Rattus norvegicus Paraneoplastic antigen Ma1 homolog (Pnma1)

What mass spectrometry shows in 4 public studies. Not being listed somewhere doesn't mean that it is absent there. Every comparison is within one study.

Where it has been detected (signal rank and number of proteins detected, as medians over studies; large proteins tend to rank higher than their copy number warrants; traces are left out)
spermatids	#1100 of 4200 (1 study)
spermatocytes	#1200 of 4300 (1 study)
testis	#1700 of 2900 (3 studies, 1700 to 2200)

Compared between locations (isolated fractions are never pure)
testis vs kidney [Rattus norvegicus]: quantified only in testis (n=4)